# Caenorhabditis elegans C02D5.4 (Glutathione S-transferase omega)

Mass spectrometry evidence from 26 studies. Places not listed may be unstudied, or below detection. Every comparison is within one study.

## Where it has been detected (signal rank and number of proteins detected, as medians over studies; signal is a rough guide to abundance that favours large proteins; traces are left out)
- dauer larva  #390 of 3100 (1 study)
- whole animal  #680 of 4300 (3 studies, 320 to 1900)
- larva  #620 of 3300 (1 study)
- whole body  #630 of 3300 (8 studies, middle half 450 to 800)
- young adult  #870 of 4900 (3 studies, 710 to 1900)
- whole organism  #790 of 3800 (5 studies, 620 to 890)
- gonad  #770 of 2500 (1 study)
- L4 larva  #960 of 1700 (1 study)
- adult worm  #1100 of 2100 (1 study)
- embryo  #1200 of 1900 (1 study)
- intestine  #1300 of 2100 (1 study)

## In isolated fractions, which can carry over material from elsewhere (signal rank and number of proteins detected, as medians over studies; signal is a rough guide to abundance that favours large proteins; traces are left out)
- whole-animal lysate, soluble fraction  #340 of 4000 (1 study)
- whole animal, insoluble fraction  #760 of 3900 (1 study)

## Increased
- single whole adult Caenorhabditis elegans worms; adult day 10 vs adult day 1: 1.9x (n=10)
- single whole adult Caenorhabditis elegans worms; adult day 5 vs adult day 1: 3.4x (n=11)
- insoluble fraction of lysate from non-synchronized hsp-17 deletion Caenorhabditis elegans heated at 37 °C; added Sip1 vs no added chaperone: 20x (n=4)

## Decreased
- single whole adult Caenorhabditis elegans worms; adult day 10 vs adult day 5: 1.8x (n=10)
- whole daf-2(e1370) mutant Caenorhabditis elegans larvae; L3 larvae (exiting dauer) vs dauer larvae: 2.2x (n=3)

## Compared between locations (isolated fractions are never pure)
- Caenorhabditis elegans; gonad vs intestine, single-worm tissue: 2.6x higher (n=6)
- Caenorhabditis elegans; gonad vs intestine: 4.5x higher (n=3)